# 1-Caffeoylquinic acid

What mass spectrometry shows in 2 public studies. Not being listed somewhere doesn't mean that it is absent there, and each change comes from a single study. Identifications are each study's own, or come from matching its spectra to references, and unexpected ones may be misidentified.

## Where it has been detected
• leaf (Lactuca sativa)	1 study
• leaf (Populus tremula x Populus tremuloides)	1 study

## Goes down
• leaves of in vitro cultured hybrid aspen T89 shoots; 2.0% PEG6000 vs no PEG6000 in wild type: 3.9× (n=5)